Title: C7 – Complement C7, Equus caballus

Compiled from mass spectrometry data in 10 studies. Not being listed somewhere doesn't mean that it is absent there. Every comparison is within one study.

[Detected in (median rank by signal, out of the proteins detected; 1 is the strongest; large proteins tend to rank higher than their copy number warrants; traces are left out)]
synovial fluid | rank 66 of 420 (2 studies, 62 to 70)
blood plasma | rank 72 of 130 (1 study)
right atrium | rank 1300 of 3900 (2 studies, 1100 to 1500)
articular cartilage | rank 1100 of 3000 (1 study)
deep digital flexor tendon | rank 1400 of 3900 (1 study)
right ventricle | rank 1700 of 4600 (1 study)
common digital extensor tendon | rank 1600 of 3800 (1 study)
superficial digital flexor tendon | rank 1800 of 4600 (1 study)
left atrium | rank 1500 of 3100 (3 studies, 1300 to 1600)
left ventricle | rank 1900 of 3600 (2 studies, 1700 to 2100)
endometrium | rank 1400 of 2000 (1 study)

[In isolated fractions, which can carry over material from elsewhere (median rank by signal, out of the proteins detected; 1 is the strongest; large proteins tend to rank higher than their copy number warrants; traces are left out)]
blood plasma, depleted of abundant proteins | rank 86 of 930 (1 study)